Bos taurus IFI16 (Uncharacterized protein)

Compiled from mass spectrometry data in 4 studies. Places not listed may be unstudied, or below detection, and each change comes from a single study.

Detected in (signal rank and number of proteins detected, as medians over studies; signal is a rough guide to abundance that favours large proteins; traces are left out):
myoblasts | no. 1500 of 4800 (1 study)
arcuate nucleus | no. 1500 of 4300 (1 study)
submandibular gland | no. 2000 of 3100 (1 study)

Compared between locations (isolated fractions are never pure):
endometrium vs oviduct [Bos taurus decellularized extracellular matrix]: 2x higher (n=10)